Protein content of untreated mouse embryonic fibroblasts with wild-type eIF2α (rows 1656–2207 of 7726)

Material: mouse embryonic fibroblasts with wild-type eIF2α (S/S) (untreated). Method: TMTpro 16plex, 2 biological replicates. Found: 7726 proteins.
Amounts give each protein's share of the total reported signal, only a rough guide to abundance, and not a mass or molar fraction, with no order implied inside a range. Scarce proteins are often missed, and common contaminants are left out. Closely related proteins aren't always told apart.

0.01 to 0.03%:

• Abcb1b
• Abcd3
• Abcf3
• Abhd12
• Acaa2
• Acadl
• Acadm
• Acot1
• Acox1
• Acsl5
• Aebp1
• Afg3l1
• Aimp2
• Ak3
• Akap1
• Akap11
• Akap8
• Akap9
• Akr7a2
• Akt1
• Aldh16a1
• Aldh3a2
• Ampd2
• Anapc4
• Ankle2
• Anp32b
• Anp32e
• Apeh
• App
• Appl1
• Arfgap3
• Arhgap35
• Arhgef1
• Arih1
• Arl6ip5
• Arl8b
• Arpp19
• Ash2l
• Atm
• Atox1
• Atp2b1
• Atp6v1e1
• Bag5
• Bcas2
• Bclaf1
• Bpnt1
• Brd2
• Brix1
• Btaf1
• Bub1b
• Cab39
• Cacna1a
• Cap2
• Carm1
• Casp8
• Cavin2
• Ccdc102a
• Ccdc50
• Ccn1
• Cd44
• Cdc40
• Cdc42bpb
• Cdk2
• Cdk4
• Cdk5rap2
• Cdk5rap3
• Cfdp1
• Cfl2
• Chaf1a
• Chaf1b
• Champ1
• Chd1
• Chd8
• Chmp4b
• Cisd1
• Cisd2
• Ckap2
• Clpp
• Clta
• Cltb
• Cmss1
• Cnn1
• Cnot10
• Cog3
• Cope
• Copz1
• Coro1b
• Cotl1
• COX2
• Cox5a
• Cox5b
• Cox6c
• Cpd
• Cpne1
• Cpsf6
• Cpsf7
• Crebbp
• Creld2
• Cryz
• Cstb
• Cstf1
• Cstf2
• Ctbp1
• Ctc1
• Ctsa
• Ctsl
• Cttnbp2nl
• Cwc22
• Cwf19l1
• Cyp20a1
• Dap3
• Dazap1
• Dbr1
• Dbt
• Dcaf8
• Dcakd
• Dcps
• Ddi2
• Ddx20
• Ddx52
• Ddx54
• Decr1
• Dennd4c
• Denr
• Dip2b
• Dlgap5
• Dnaaf10
• Dnajb6
• Dnajc11
• Dock11
• Dock5
• Dohh
• Dpp9
• Dtymk
• Dut
• Dync1li2
• Dynlrb1
• Echs1
• Eci1
• Eci2
• Edc3
• Eef1e1
• Eefsec
• Efl1
• Egfr
• Eif2ak2
• Eif2b2
• Eif3f
• Elac2
• Eloa
• Elp4
• Emc2
• Emc3
• Emc7
• Emc8
• Ensa
• Epb41l1
• Epha2
• Eps15l1
• Erap1
• Erbin
• Etfb
• Exoc1
• Exoc2
• Exoc3
• Fam114a2
• Fam3c
• Farsa
• Fat4
• Fdxr
• Fhl3
• Fhod1
• Fkbp3
• Fkbp5
• Fkbp7
• Focad
• Foxp1
• G3bp2
• Gaa
• Galk1
• Gcc1
• Gclm
• Gk
• Glo1
• Glyr1
• Gm20521
• Gnas
• Gnl1
• Golga2
• Golga4
• Golga5
• Golim4
• Golph3
• Gorasp2
• Gpd1l
• Gpx4
• Grk2
• Grn
• Gtf2e1
• Gtf2e2
• Gtf2f2
• Gtf3c4
• Gusb
• Gvin1
• H1-5
• Haus6
• Haus7
• Heatr5b
• Hibch
• Hip1r
• Hpf1
• Hras
• Hspb1
• Hspbp1
• Hypk
• Ifi211
• Igbp1
• Igf1r
• Ikbip
• Il1rl1
• Inppl1
• Ints7
• Ipo11
• Iqsec1
• Itch
• Itga11
• Itpr3
• Itsn1
• Kank2
• Kif13b
• Kif2a
• Lancl2
• Larp7
• Ldlr
• Lmf2
• Lnpk
• Lox
• Lrpap1
• Lsg1
• Ltbp1
• Luc7l2
• Luc7l3
• Lzic
• Magi3
• Mak16
• Map1s
• Map2k1
• Mbd3
• Mcam
• Mcmbp
• Mcts1
• Mcu
• Mdc1
• Me2
• Med23
• Mettl16
• Mfap1b/Mfap1a
• Mfge8
• Mical1
• Micall2
• Mlkl
• Mmp14
• Mms19
• Mnat1
• Mob1a
• Mon2
• Morc3
• Morf4l1
• Morf4l2
• Mphosph10
• Mrpl1
• Mrpl10
• Mrpl15
• Mrpl37
• Mrps27
• Mrps7
• Mrps9
• Mrtfa
• Msto1
• Mtch2
• Mtor
• Mtx2
• Mycbp
• Mydgf
• Nadk2
• Nae1
• Nampt
• Naxe
• Nbn
• Ncor1
• Ndrg1
• Ndufa8
• Ndufab1
• Ndufb10
• Ndufs2
• Nedd4l
• Nenf
• Nfu1
• Nfxl1
• Nkrf
• Nmral1
• Nop16
• Nrbp1
• Nsd2
• Nsdhl
• Nub1
• Nucb2
• Nudcd2
• Nudcd3
• Nudt5
• Nuf2
• Nup54
• Nup58
• Nup62
• Nup88
• Nvl
• Oga
• Orc3
• Paf1
• Pak1
• Pak1ip1
• Pals2
• Pank4
• Papola
• Parg
• Parn
• Parva
• Parvb
• Pcm1
• Pcmt1
• Pcyox1
• Pdap1
• Pdcd5
• Pdcl3
• Pdk3
• Pdlim7
• Pelp1
• Pgm3
• Phf3
• Phip
• Phldb1
• Pigs
• Pik3c3
• Pin4
• Plk1
• Pmm2
• Pmpcb
• Pnkp
• Pno1
• Pnpt1
• Pold1
• Poldip3
• Polr1b
• Polr2c
• Ppfia1
• Ppie
• Ppil4
• Ppp1r10
• Ppp1r21
• Ppp4r2
• Ppp4r3b
• Ppp5c
• Ppp6c
• Pqbp1
• Preb
• Prim2
• Prkar2b
• Prkca
• Prkcd
• Prkci
• Prkra
• Prmt3
• Prp4k
• Prrc2b
• Prune1
• Prune2
• Psmb6
• Psmd9
• Ptges2
• Ptges3
• Ptgis
• Ptms
• Ptpn1
• Pus1
• Pus10
• Pwp1
• Pxdn
• Qrich1
• Rab11fip5
• Rab3gap2
• Rab6a
• Rabep1
• Rabep2
• Rabgef1
• Ranbp3
• Rbbp4
• Rbbp5
• Rbbp6
• Rbm10
• Rbm15
• Rbm34
• Rbm8a
• Rbms1
• Rbpj
• Rcl1
• Rela
• Rexo4
• Rfc3
• Rpa3
• Rpl14
• Rpl18
• Rpl29
• Rpl31
• Rprd1b
• Rps28
• Rptor
• Rrs1
• Rsf1
• Safb
• Scaf11
• Sccpdh
• Scrib
• Sdf4
• Sec24a
• Sec62
• Selenof
• Sephs1
• Serpinb1a
• Serpinb9
• Serpine1
• Setd2
• Setd3
• Sfxn1
• Sgpl1
• Sh3bp4
• Sh3glb1
• Shcbp1
• Sik3
• Sin3a
• Slc27a4
• Sltm
• Slu7
• Smarcad1
• Smarcc2
• Smarce1
• Smg1
• Smpdl3b
• Snrpa
• Snrpd3
• Snrpf
• Snu13
• Snx18
• Snx2
• Snx3
• Snx4
• Snx7
• Soat1
• Spag5
• Sparc
• Spart
• Spcs2
• Specc1
• Specc1l
• Sptlc2
• Src
• Sri
• Srsf10
• Srsf11
• Srsf9
• Ssbp1
• Stam2
• Stat5a
• Stx5
• Sub1
• Surf4
• Sympk
• Tacc1
• Taf9
• Taok1
• Tax1bp1
• Tbcb
• Tex10
• Tia1
• Timeless
• Timm44
• Timm8a1
• Tiprl
• Tjp2
• Tm9sf4
• Tmed2
• Tmem109
• Tmf1
• Tmtc3
• Tnrc6b
• Tomm40
• Top3b
• Tor1aip1
• Tp53bp1
• Tpd52l2
• Tra2a
• Trim32
• Trip10
• Trir
• Trps1
• Tsnax
• Ttc1
• Ttf2
• Tubg1/Tubg2
• Twf2
• Tyms
• Ube3c
• Ubqln2
• Ubqln4
• Ubr2
• Ubxn1
• Uggt2
• Upf2
• Uqcrb
• Urb2
• Usp10
• Usp36
• Usp38
• Usp48
• Usp8
• Utp15
• Utp25
• Vasp
• Vcpip1
• Vps13c
• Vps25
• Vps26a
• Vps35l
• Vps36
• Vta1
• Wdr11
• Wdr12
• Wdr18
• Wdr33
• Wdr6
• Wdr70
• Wdr74
• Wdr82
• Xrcc1
• Xrn1
• Yap1
• Ythdf3
• Zc3h18
• Zc3h4
• Zc3hav1
• Zmynd8
• Znf326
• Zzef1